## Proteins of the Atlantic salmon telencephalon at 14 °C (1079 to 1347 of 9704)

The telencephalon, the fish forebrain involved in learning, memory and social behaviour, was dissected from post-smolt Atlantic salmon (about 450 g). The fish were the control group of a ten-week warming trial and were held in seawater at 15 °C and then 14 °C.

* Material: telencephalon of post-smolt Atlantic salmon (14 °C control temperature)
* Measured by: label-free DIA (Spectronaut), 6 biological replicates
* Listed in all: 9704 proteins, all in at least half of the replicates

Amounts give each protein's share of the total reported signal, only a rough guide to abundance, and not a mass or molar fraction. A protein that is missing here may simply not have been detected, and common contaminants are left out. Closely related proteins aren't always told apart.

1079. mare1, Microtubule-associated protein RP/EB family member 1 isoform X1; 110 ppm
1080. PSD8, 26S proteasome non-ATPase regulatory subunit 8; 110 ppm
1081. LOC106586816, Neuronal membrane glycoprotein M6-b-like isoform X1; 110 ppm
1082. RL23, 60S ribosomal protein L23; 110 ppm
1083. LOC106605281, Ras/Rap GTPase-activating protein SynGAP-like isoform X1; 110 ppm
1084. rpl6, 60S ribosomal protein L6; 110 ppm
1085. LOC106613698, Ras-related protein Rab-8A; 110 ppm
1086. LOC106566917, Protein kinase C and casein kinase substrate in neurons protein 1-like isoform X1; 110 ppm
1087. LOC106610060, Teneurin-3 isoform X1; 110 ppm
1088. LOC106582734, IgLON family member 5-like isoform X2; 110 ppm
1089. LOC106568896, Polypyrimidine tract-binding protein 2-like; 110 ppm
1090. salarin, Cystein proteinase inhibitor protein salarin; 110 ppm
1091. LOC106601579, Serine/threonine-protein phosphatase; 110 ppm
1092. LOC106604359, Bifunctional epoxide hydrolase 2-like; 110 ppm
1093. CYTB, Cystatin-B; 110 ppm
1094. THIC, Acetyl-CoA acetyltransferase, cytosolic; 110 ppm
1095. EF1D, Elongation factor 1-delta; 110 ppm
1096. impa1.3, Inositol-1-monophosphatase; 110 ppm
1097. PEA15, Astrocytic phosphoprotein PEA-15; 110 ppm
1098. LOC106577324, Actin-related protein 2-A-like isoform X1; 110 ppm
1099. PEPL1, Probable aminopeptidase NPEPL1; 110 ppm
1100. LOC106587119, Rho GTPase-activating protein 1-like; 110 ppm
1101. hsdl1, Inactive hydroxysteroid dehydrogenase-like protein 1; 110 ppm
1102. arnt2, Aryl hydrocarbon receptor nuclear translocator 2 isoform X1; 110 ppm
1103. FUBP3, Far upstream element-binding protein 3; 110 ppm
1104. rpl9, 60S ribosomal protein L9; 110 ppm
1105. ATPA, ATP synthase subunit alpha; 110 ppm
1106. PP1G, Serine/threonine-protein phosphatase; 110 ppm
1107. LOC106586693, Tetraspanin; 110 ppm
1108. LOC100380667, Cytoplasmic dynein 1 intermediate chain 1 isoform X1; 110 ppm
1109. ppm1b, Protein phosphatase 1B isoform X1; 110 ppm
1110. LOC106599148, Calreticulin; 110 ppm
1111. LOC106585558, Serine/threonine-protein phosphatase 2A 55 kDa regulatory subunit B; 110 ppm
1112. MIF, Macrophage migration inhibitory factor; 110 ppm
1113. LOC106597108, Up-regulated during skeletal muscle growth protein 5-like; 110 ppm
1114. LOC106567497, Heat shock 70 kDa protein 4-like; 110 ppm
1115. LOC106613018, Vacuolar protein sorting-associated protein 26B-like; 110 ppm
1116. LOC106605789, NADH dehydrogenase [ubiquinone] flavoprotein 1, mitochondrial; 110 ppm
1117. nudt9, ADP-ribose pyrophosphatase, mitochondrial isoform X1; 110 ppm
1118. IF4H, Eukaryotic translation initiation factor 4H; 110 ppm
1119. LOC106580423, Clathrin heavy chain; 100 ppm
1120. PSA7, Proteasome subunit alpha type; 100 ppm
1121. LOC106567176, Citrate synthase; 100 ppm
1122. scamp5, Secretory carrier-associated membrane protein; 100 ppm
1123. LOC106581500, small monomeric GTPase; 100 ppm
1124. LOC106607509, Importin subunit beta-1 isoform X1; 100 ppm
1125. tpd54, Tumor protein D54 like protein; 100 ppm
1126. LOC106573862, Cystathionine gamma-lyase; 100 ppm
1127. LOC106562996, Small ubiquitin-related modifier; 100 ppm
1128. LOC106578960, AMSH-like protease isoform X1; 100 ppm
1129. opcml, Opioid-binding protein/cell adhesion molecule isoform X1; 100 ppm
1130. LIN7C, Protein lin-7 homolog; 100 ppm
1131. LOC106581211, Flotillin; 100 ppm
1132. LOC106587616, Talin-2-like; 100 ppm
1133. LOC106566310, V-type proton ATPase subunit S1-like; 100 ppm
1134. GRP78, 78 kDa glucose-regulated protein; 100 ppm
1135. LOC106591659, NADH dehydrogenase [ubiquinone] 1 beta subcomplex subunit 7; 100 ppm
1136. LOC100380665, Talin-1 isoform X1; 100 ppm
1137. LOC106563909, Amino acid transporter; 100 ppm
1138. LOC106561246, DnaJ homolog subfamily A member 2-like; 100 ppm
1139. ldha, L-lactate dehydrogenase; 100 ppm
1140. LOC106600571, WD repeat-containing protein 47-like; 100 ppm
1141. cp, Ceruloplasmin; 100 ppm
1142. LOC106612311, Actin cytoskeleton-regulatory complex protein PAN1-like; 100 ppm
1143. wasf1, Wiskott-Aldrich syndrome protein family member; 100 ppm
1144. LOC106604881, Protocadherin alpha-C2-like isoform X1; 100 ppm
1145. TCP4, Activated RNA polymerase II transcriptional coactivator p15; 100 ppm
1146. LOC106600937, 26S proteasome non-ATPase regulatory subunit 11 isoform X1; 100 ppm
1147. LOC106577392, Ornithine aminotransferase; 100 ppm
1148. LOC106582467, Cytochrome c; 100 ppm
1149. LOC106565722, Dolichyl-diphosphooligosaccharide--protein glycosyltransferase subunit 2; 100 ppm
1150. LOC106585030, Kinesin-like protein; 100 ppm
1151. ddah1, dimethylargininase; 100 ppm
1152. DDB1, DNA damage-binding protein 1; 100 ppm
1153. LOC106604892, ADP-ribosylation factor-like protein 3; 100 ppm
1154. tpm1, Tropomyosin alpha-1 chain isoform X1; 100 ppm
1155. rpl17, 60S ribosomal protein L17; 100 ppm
1156. CHM1B, Charged multivesicular body protein 1b; 100 ppm
1157. AMPB, Aminopeptidase B; 100 ppm
1158. QCR10, Cytochrome b-c1 complex subunit 10; 100 ppm
1159. LOC106611699, Glyoxylate reductase/hydroxypyruvate reductase-like; 100 ppm
1160. LOC106564790, Son of sevenless homolog 1-like isoform X1; 100 ppm
1161. LOC106586175, Catalase; 100 ppm
1162. LOC106569142, oxoglutarate dehydrogenase (succinyl-transferring); 100 ppm
1163. LOC106589410, Protein phosphatase 1B-like isoform X1; 100 ppm
1164. LOC106560280, Uncharacterized protein isoform X1; 100 ppm
1165. LOC106613004, Microtubule-associated protein 6 homolog isoform X1; 100 ppm
1166. rpl5a, 60S ribosomal protein L5; 100 ppm
1167. TMA20, Malignant T-cell-amplified sequence; 100 ppm
1168. chkb, Choline/ethanolamine kinase; 100 ppm
1169. LOC106560437, alcohol dehydrogenase (NADP(+)); 100 ppm
1170. LOC106607944, Clathrin coat assembly protein AP180-like isoform X1; 100 ppm
1171. LOC106568828, WD repeat-containing protein 37-like isoform X1; 100 ppm
1172. LOC106568237, AP2-associated protein kinase 1-like isoform X1; 100 ppm
1173. LOC106613122, Secretogranin-2-like; 100 ppm
1174. LOC106565230, Eukaryotic translation initiation factor 4B-like isoform X1; 100 ppm
1175. rbbp7, Histone-binding protein RBBP7 isoform X1; 100 ppm
1176. LOC106603917, Heterogeneous nuclear ribonucleoprotein H-like isoform X1; 100 ppm
1177. LOC106601210, Heme-binding protein 1-like; 100 ppm
1178. EF1B, Elongation factor 1-beta; 100 ppm
1179. AIBP, Apolipoprotein A-I-binding protein; 100 ppm
1180. LOC106568375, G protein-coupled receptor kinase; 100 ppm
1181. acad9, Acyl-CoA dehydrogenase family member 9, mitochondrial; 99 ppm
1182. GLOD4, Glyoxalase domain-containing protein 4; 99 ppm
1183. LOC106583925, Clathrin coat assembly protein AP180-like isoform X1; 99 ppm
1184. cdipt, CDP-diacylglycerol--inositol 3-phosphatidyltransferase; 99 ppm
1185. rps13, 40S ribosomal protein S13; 99 ppm
1186. LOC106578255, H1 histone family member 0 like protein; 99 ppm
1187. PYGB, Alpha-1,4 glucan phosphorylase; 98 ppm
1188. LOC106596074, Vimentin-like; 98 ppm
1189. LOC106591799, Microtubule-associated protein RP/EB family member 3-like; 98 ppm
1190. LOC106578374, TRAF2 and NCK-interacting protein kinase-like isoform X1; 98 ppm
1191. aldh6a1, Methylmalonate-semialdehyde dehydrogenase [acylating], mitochondrial isoform X2; 98 ppm
1192. LOC106585546, Synapsin-1-like isoform X1; 98 ppm
1193. plcxd3, PI-PLC X domain-containing protein 3; 98 ppm
1194. LOC106592181, Collagen alpha-2(VI) chain-like; 98 ppm
1195. LOC106572544, C4b-binding protein alpha chain-like isoform X1; 98 ppm
1196. LOC106580435, Septin-2; 98 ppm
1197. LOC106605538, Cytosolic non-specific dipeptidase-like; 98 ppm
1198. LOC106612563, Glutathione S-transferase; 98 ppm
1199. LOC106567312, IQ motif and SEC7 domain-containing protein 2-like; 98 ppm
1200. LOC106577147, Coiled-coil domain-containing protein 6-like; 98 ppm
1201. LOC106571090, Serine/arginine-rich splicing factor 5-like isoform X1; 98 ppm
1202. LOC106564944, Secernin-2-like isoform X1; 97 ppm
1203. LOC106610366, S-methyl-5'-thioadenosine phosphorylase; 97 ppm
1204. LOC106571634, Serine/threonine-protein phosphatase; 97 ppm
1205. LOC106603483, Drebrin-like isoform X1; 97 ppm
1206. wdr17, WD repeat-containing protein 17 isoform X1; 97 ppm
1207. apmap, Adipocyte plasma membrane-associated protein; 97 ppm
1208. LOC106575216, Growth/differentiation factor 8; 97 ppm, seen in 5 of 6
1209. SAM50, Sorting and assembly machinery component 50 homolog; 97 ppm
1210. LOC106585917, Ras-related protein ORAB-1-like; 97 ppm
1211. LOC106574851, Microtubule-associated protein; 97 ppm
1212. LOC106565399, Engulfment and cell motility protein 2-like isoform X1; 97 ppm
1213. PRDX6, Peroxiredoxin-6; 97 ppm
1214. LOC100136416, carnitine O-palmitoyltransferase; 97 ppm
1215. LOC106562242, Purine nucleoside phosphorylase; 97 ppm
1216. iars, isoleucine--tRNA ligase; 97 ppm
1217. LOC106599847, Cyclin-dependent-like kinase 5; 96 ppm
1218. LOC106585265, S-adenosylmethionine synthase; 96 ppm
1219. anxa6, Annexin; 96 ppm
1220. LOC106588218, Casein kinase II subunit beta; 96 ppm
1221. LOC106567354, serine--tRNA ligase; 96 ppm
1222. SOD1, Superoxide dismutase; 96 ppm
1223. LOC106591956, Calnexin-like isoform X1; 96 ppm
1224. LOC106603853, Heat shock 70 kDa protein 4-like; 96 ppm
1225. LOC106579971, Protein SET; 96 ppm
1226. SPRE, Sepiapterin reductase; 96 ppm
1227. LOC106586796, 60S ribosomal protein L8; 96 ppm
1228. LOC106569969, Flotillin; 96 ppm
1229. LOC106613599, Thimet oligopeptidase-like; 96 ppm
1230. rufy2, RUN and FYVE domain-containing protein 2 isoform X1; 95 ppm
1231. LOC106589429, calcium/calmodulin-dependent protein kinase; 95 ppm
1232. LOC106564386, Parvalbumin; 95 ppm
1233. LOC106565077, Solute carrier family 12 member 5-like isoform X1; 95 ppm
1234. iars2, isoleucine--tRNA ligase; 95 ppm
1235. LOC100136432, Prion protein; 95 ppm
1236. LOC106579955, Uncharacterized protein isoform X1; 95 ppm
1237. QCR7, Cytochrome b-c1 complex subunit 7; 95 ppm
1238. PSB5, Proteasome subunit beta; 95 ppm
1239. LOC106574090, Dynamin-like 120 kDa protein, mitochondrial; 95 ppm
1240. fubp1, Far upstream element-binding protein 1 isoform X1; 94 ppm
1241. LOC106603271, acetyl-CoA carboxylase; 94 ppm
1242. BAP31, Endoplasmic reticulum transmembrane protein; 94 ppm
1243. apeh, Acylamino-acid-releasing enzyme; 94 ppm
1244. PSPC1, Paraspeckle component 1; 94 ppm
1245. TEBP, Prostaglandin E synthase 3; 94 ppm
1246. LOC106579217, H1 histone family, member 0 like 1; 94 ppm
1247. RTN4, Reticulon; 94 ppm
1248. AATM, Aspartate aminotransferase; 94 ppm
1249. tsfm, Elongation factor Ts, mitochondrial; 94 ppm
1250. tardbp, TAR DNA-binding protein 43; 93 ppm
1251. LOC106571859, Solute carrier family 12 member 5-like isoform X1; 93 ppm
1252. HCD2, 3-hydroxyacyl-CoA dehydrogenase type-2; 93 ppm
1253. LOC100136535, Heterogeneous nuclear ribonucleoprotein A0; 93 ppm
1254. LOC106564156, Peptidyl-prolyl cis-trans isomerase; 93 ppm
1255. PHS, 4a-hydroxytetrahydrobiopterin dehydratase; 93 ppm
1256. LOC106604153, neuroblast differentiation-associated protein AHNAK-like; 93 ppm
1257. LOC106604160, Dynactin subunit 4; 93 ppm
1258. LOC106604403, Ubiquitin-conjugating enzyme E2 D2 isoform X2; 93 ppm
1259. park7, protein deglycase; 93 ppm
1260. LOC106571571, Methylmalonate-semialdehyde dehydrogenase [acylating], mitochondrial-like isoform X1; 93 ppm
1261. FKB10, peptidylprolyl isomerase; 93 ppm
1262. LOC106588426, Cell division control protein 42 homolog; 92 ppm
1263. LOC106584381, Vesicle-trafficking protein SEC22b-B-like isoform X1; 92 ppm
1264. LOC106562762, GTPase-activating Rap/Ran-GAP domain-like protein 3 isoform X1; 92 ppm
1265. LOC106573818, Calreticulin; 92 ppm
1266. ADRM1, ADRM1; 92 ppm
1267. LOC106589644, Cytochrome c oxidase assembly factor 3; 92 ppm
1268. LOC106567210, Proteasomal ubiquitin receptor ADRM1-like; 92 ppm
1269. LOC106560346, Proteasome subunit alpha type; 92 ppm
1270. LOC106581942, Amine oxidase; 92 ppm
1271. LOC106562489, Unconventional myosin-Va-like; 91 ppm
1272. LOC106606490, Heat shock 70 kDa protein 12A-like isoform X1; 91 ppm
1273. LOC106578535, ATP-dependent 6-phosphofructokinase; 91 ppm
1274. LOC106572187, Tyrosine-protein phosphatase non-receptor type; 91 ppm
1275. RL5, 60S ribosomal protein L5; 91 ppm
1276. INO1A, inositol-3-phosphate synthase; 91 ppm
1277. LOC106603767, enoyl-CoA hydratase; 91 ppm
1278. LOC106602952, Wiskott-Aldrich syndrome protein family member; 91 ppm
1279. LOC106597314, C-type lectin lectoxin-Thr1-like; 91 ppm
1280. eif4a3, Eukaryotic initiation factor 4A-III; 90 ppm
1281. LOC106604323, ribose-phosphate diphosphokinase; 90 ppm
1282. LOC106564086, A-kinase anchor protein 8-like isoform X1; 90 ppm
1283. LOC100194665, 26S proteasome non-ATPase regulatory subunit 7 like 1; 90 ppm
1284. LOC106563647, Transcriptional activator protein Pur-alpha-like; 90 ppm
1285. LOC106561659, CUGBP Elav-like family member 2 isoform X1; 90 ppm
1286. DDX5, RNA helicase; 90 ppm
1287. LOC106565020, Guanine nucleotide-binding protein G(Z) subunit alpha-like; 90 ppm
1288. rtcb, RNA-splicing ligase RtcB homolog; 90 ppm
1289. LOC106567344, DnaJ homolog subfamily C member 5-like isoform X1; 90 ppm
1290. LOC106563586, Pyruvate dehydrogenase E1 component subunit alpha; 89 ppm
1291. acot7, Cytosolic acyl coenzyme A thioester hydrolase; 89 ppm
1292. INPP, Inositol polyphosphate 1-phosphatase; 89 ppm
1293. LOC106574241, Desmin-like; 89 ppm
1294. TPMT, thiopurine S-methyltransferase; 89 ppm
1295. LOC106602585, Pre-mRNA-processing factor 19; 89 ppm
1296. epcam, Epithelial cell adhesion molecule isoform X1; 89 ppm
1297. UBC12, NEDD8-conjugating enzyme Ubc12; 89 ppm
1298. LOC106580654, AP-2 complex subunit mu-B-like isoform X1; 89 ppm
1299. LOC106608361, ATP-dependent RNA helicase; 89 ppm
1300. LOC106613806, AP-3 complex subunit delta-1-like isoform X1; 89 ppm
1301. ncan, Neurocan core protein; 89 ppm
1302. LOC106571908, Transporter; 89 ppm
1303. LOC106565239, thioredoxin-disulfide reductase; 89 ppm
1304. NDUA2, NADH dehydrogenase [ubiquinone] 1 alpha subcomplex subunit 2; 89 ppm
1305. LOC106612467, Phosphodiesterase; 89 ppm, seen in 5 of 6
1306. LOC106572971, Ubiquitin-like modifier-activating enzyme 1; 88 ppm
1307. LOC106572979, 60S acidic ribosomal protein P2; 88 ppm
1308. LOC106612540, Alpha-2-macroglobulin-like isoform X1; 88 ppm
1309. LOC106600424, alanine transaminase; 88 ppm
1310. PRAF3, PRA1 family protein; 88 ppm
1311. LOC106575301, Sodium channel protein; 88 ppm
1312. LOC106603778, CAP-Gly domain-containing linker protein 2-like isoform X1; 88 ppm
1313. LOC106588808, Dynein light intermediate chain; 88 ppm
1314. rab3c, Ras-related protein Rab-3C isoform X1; 88 ppm
1315. LOC106574070, ELAV-like protein; 88 ppm
1316. LOC106604363, LRRN4 C-terminal-like protein; 88 ppm
1317. u2af2, Splicing factor U2AF subunit; 88 ppm
1318. basp1, Brain acid soluble protein 1; 87 ppm
1319. LOC106577644, Mitochondrial fission 1 protein; 87 ppm
1320. LOC106570810, Transcriptional activator protein Pur-beta-like; 87 ppm
1321. ARPC5, Actin-related protein 2/3 complex subunit 5; 87 ppm
1322. LOC106583177, Exportin-2; 87 ppm
1323. LOC106564548, Serine hydrolase-like protein; 87 ppm
1324. LOC106583035, Succinate--CoA ligase; 87 ppm
1325. LOC106575376, UDP-glucose:glycoprotein glucosyltransferase 1-like isoform X1; 87 ppm
1326. LOC106588749, peptidylprolyl isomerase; 87 ppm
1327. LOC106563606, Transgelin-3-like; 87 ppm
1328. LOC106567026, HECT-type E3 ubiquitin transferase; 87 ppm
1329. scn2b, Sodium channel subunit beta-2; 87 ppm
1330. LOC106588453, Epsin-1-like isoform X1; 86 ppm
1331. LOC106612729, FXYD domain-containing ion transport regulator; 86 ppm
1332. LOC106570068, Carnitine O-acetyltransferase-like; 86 ppm
1333. LOC106588035, Tubulin polymerization-promoting protein family member 3-like; 86 ppm
1334. LOC106601133, SRC kinase signaling inhibitor 1-like isoform X1; 86 ppm
1335. LOC106588328, Protein disulfide-isomerase; 86 ppm
1336. LOC106561548, Cortactin-binding protein 2-like isoform X1; 86 ppm
1337. ptprn, Receptor-type tyrosine-protein phosphatase-like N isoform X1; 86 ppm
1338. tmx3, Protein disulfide-isomerase TMX3; 85 ppm
1339. LOC106583025, 26S proteasome non-ATPase regulatory subunit 6; 85 ppm
1340. LOC106583006, Rap1 GTPase-activating protein 1-like isoform X1; 85 ppm
1341. LOC106587279, Dynein light intermediate chain; 85 ppm
1342. LOC106567055, Proliferation-associated protein 2G4-like; 85 ppm
1343. CX6B1, Cytochrome c oxidase subunit; 85 ppm
1344. LOC106613692, Scaffold attachment factor B2-like isoform X1; 85 ppm
1345. LOC106603140, EH domain-containing protein 1-like; 85 ppm
1346. VATF, V-type proton ATPase subunit F; 84 ppm
1347. LOC106569255, Uroporphyrinogen decarboxylase; 84 ppm